== Staphylococcus aureus SAUSA300_0175 Putative lipoprotein [A0A0H2XJJ1] ==

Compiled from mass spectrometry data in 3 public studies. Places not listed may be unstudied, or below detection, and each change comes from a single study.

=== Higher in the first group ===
- growth in milk vs growth on BHI, in Staphylococcus aureus JE2 (MRSA) cultures grown on agar: 6.4x (n=5)
- growth in milk vs growth on bovine serum, in Staphylococcus aureus JE2 (MRSA) cultures grown on agar: 4.7x (n=5)

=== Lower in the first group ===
- 6 µM L15 (5 h) vs DMSO, in Staphylococcus aureus USA300 Lac (JE2) cells: 2.5x (n=4)
- 6 h vs 3 h of growth, in cells of Staphylococcus aureus USA300 LAC grown in TSB: 1.5x (n=4)
- 16 h vs 3 h of growth, in cells of Staphylococcus aureus USA300 LAC grown in TSB: 3x (n=4)
- 16 h vs 3 h of growth, in secreted proteins from Staphylococcus aureus USA300 LAC cultures grown in TSB: 2.3x (n=4)